**Cyclamic acid**

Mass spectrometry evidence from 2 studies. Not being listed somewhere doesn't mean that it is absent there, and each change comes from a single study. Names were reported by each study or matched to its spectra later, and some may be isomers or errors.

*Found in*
- blood serum (Homo sapiens)  1 study
- feces (Homo sapiens)  1 study

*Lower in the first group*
- colorectal adenoma vs healthy controls — human feces — 12-fold (n=30)